**TG 14:1_36:3**

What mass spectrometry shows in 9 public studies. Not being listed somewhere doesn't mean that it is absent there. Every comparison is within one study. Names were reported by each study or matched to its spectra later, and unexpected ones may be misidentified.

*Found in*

  blood plasma (Homo sapiens) [3 studies]
  blood serum (Homo sapiens) [1 study]
  umbilical cord blood plasma (Homo sapiens) [1 study]
  MCF-7 cells (Homo sapiens) [1 study]
  T-47D cells (Homo sapiens) [1 study]
  A549 cells (Homo sapiens) [1 study]
  white adipose tissue (Myotis lucifugus) [1 study]

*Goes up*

  bone marrow-derived macrophages from male C57BL/6J mice; TLR2 ligand (48 h) vs no ligand, both preloaded with acetylated LDL: 1.6x (n=4)
  bone marrow-derived macrophages from male C57BL/6J mice; TLR3 ligand (48 h) vs no ligand, both preloaded with acetylated LDL: 4.2x (n=4)
  bone marrow-derived macrophages from male C57BL/6J mice; TLR4 ligand (48 h) vs no ligand, both preloaded with acetylated LDL: 28x (n=4)
  bone marrow-derived macrophages from male C57BL/6J mice; TLR7 ligand (48 h) vs no ligand, both preloaded with acetylated LDL: 22x (n=4)
  bone marrow-derived macrophages from male C57BL/6J mice; TLR9 ligand (48 h) vs no ligand, both preloaded with acetylated LDL: 2x (n=4)
  human MCF-7 breast cancer cells; giredestrant plus palbociclib (7 days) vs DMSO: 2.1x (n=4)